**Cpa1 – Carboxypeptidase A1 in Mus musculus**

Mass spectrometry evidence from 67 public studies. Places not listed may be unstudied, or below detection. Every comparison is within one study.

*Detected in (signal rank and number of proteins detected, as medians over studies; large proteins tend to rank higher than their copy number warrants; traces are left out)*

pancreas; no. 18 of 1800 (6 studies, 6 to 54)
pancreatic epithelial cells; no. 120 of 5400 (1 study)
intestinal juice; no. 49 of 370 (1 study)
feces (Mus musculus with microbial community); no. 62 of 170 (1 study)
pancreatic islets; no. 480 of 5700 (6 studies, 110 to 3200)
feces; no. 210 of 990 (1 study)
late 1-cell embryo; no. 560 of 5200 (2 studies, 330 to 790)
MII oocytes; no. 590 of 5200 (3 studies, 250 to 680)
feces (microbial community with Mus musculus); no. 250 of 720 (2 studies, 200 to 300)
germinal vesicle oocytes; no. 560 of 3800 (2 studies, 520 to 610)
primary myoblasts; no. 820 of 6000 (1 study)
jejunum; no. 1100 of 7600 (2 studies, 140 to 2100)
metaphase II oocytes; no. 520 of 1600 (1 study)
intestine; no. 1000 of 6000 (4 studies, 130 to 1100)
colon (Mus musculus with Citrobacter rodentium); no. 920 of 4700 (1 study)
1-cell embryo; no. 670 of 2000 (2 studies, 620 to 710)
small intestine; no. 1200 of 6900 (1 study)
cecal contents (microbial community with Mus musculus); no. 650 of 1800 (1 study)
oocytes; no. 830 of 2800 (6 studies, 350 to 2500)
stomach; no. 1500 of 8000 (2 studies, 380 to 2500)
late 2-cell embryo; no. 1200 of 5200 (2 studies, 620 to 1800)
full-grown oocytes; no. 970 of 3200 (2 studies, 880 to 1100)
ileum; no. 880 of 1600 (1 study)
colon; no. 1300 of 3200 (3 studies, 210 to 1600)
urine; no. 1100 of 2000 (1 study)
oocytes and preimplantation embryos; no. 1500 of 2600 (1 study)
spleen; no. 2400 of 6100 (5 studies, 1700 to 4400)
liver; no. 2600 of 5200 (13 studies, middle half 1800 to 3100)
mini-oocytes; no. 3100 of 6000 (1 study)
cecum; no. 2800 of 4200 (1 study)
CD8+ T cells; no. 4300 of 6500 (1 study)

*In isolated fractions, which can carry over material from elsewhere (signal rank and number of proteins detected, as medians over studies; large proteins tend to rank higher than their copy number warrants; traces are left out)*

pancreas, soluble fraction; no. 10 of 4000 (1 study)
feces, extracellular proteins (Mus musculus with microbial community); no. 32 of 370 (1 study)
pancreas, peptide fraction (molecular weight cut-off filtrate); no. 46 of 510 (1 study)
small intestine, extracellular vesicles; no. 200 of 900 (1 study)
cultured cancer cell lines, extracellular vesicles; no. 410 of 1400 (1 study)

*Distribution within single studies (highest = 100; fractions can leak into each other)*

germinal vesicle oocytes 100, metaphase II oocytes 97, 1-cell embryo 69, 2-cell embryo 14
MII oocytes 100, late 1-cell embryo 70, late 2-cell embryo 37
liver 100, kidney 14, brain 12

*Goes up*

amniotic fluid of mouse fetuses | day 15 vs day 13 | quantified only in day 15 (n=3)
oocytes isolated from mouse ovaries | postnatal day 10 vs day 5 | 2.5-fold (n=6)
oocytes isolated from mouse ovaries | postnatal day 15 vs day 10 | 3.2-fold (n=6)
oocytes isolated from mouse ovaries | postnatal day 21 vs day 15 | 1.9-fold (n=6)
pancreas of C57BL/6J mice | high-fat diet vs low-fat diet | 1.6-fold (n=12)

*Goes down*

blastocysts from C57BL/6J female x PWK/PhJ male mice, cultured in vitro from 8-cell embryos vs full-grown oocytes of C57BL/6J female mice | blastocyst vs full-grown oocyte | quantified only in Full-grown oocyte (n=2)
late 2-cell embryos of B6D2F1 mice vs late 1-cell embryos of B6D2F1 mice | late 2-cell embryos vs late 1-cell embryos | 1.9-fold (n=2)
mouse oocytes and preimplantation embryos | late 2-cell embryo vs late 1-cell embryo | 2.6-fold (n=3)
oocyte-like cells (mini-oocytes) induced in culture from mouse embryonic stem cells vs fully grown oocytes collected from ovaries of mice | 4F mini-oocytes (day 21) vs in vivo fully grown oocytes | 9.9-fold (n=3)
oocyte-like cells (mini-oocytes) induced in culture from mouse embryonic stem cells vs fully grown oocytes collected from ovaries of mice | 8F mini-oocytes (day 21) vs in vivo fully grown oocytes | 8.4-fold (n=3)

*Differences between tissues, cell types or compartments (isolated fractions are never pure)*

Mus musculus | liver vs brain | 8.3-fold higher (n=2)